**Mitochondrial 54S ribosomal protein YmL49 (orf19.12628), Candida albicans [A0A1D8PRA1]**

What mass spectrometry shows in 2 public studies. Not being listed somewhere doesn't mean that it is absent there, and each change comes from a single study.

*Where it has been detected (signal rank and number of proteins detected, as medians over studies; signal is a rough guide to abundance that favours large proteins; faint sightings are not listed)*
- cultured cells; #1000 of 3300 (1 study)
- bone marrow-derived macrophages (Mus musculus with Candida albicans); #4600 of 9300 (1 study)

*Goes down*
- Lee medium vs YNB minimal medium — Candida albicans SC5314 cells — 1.9× (n=4)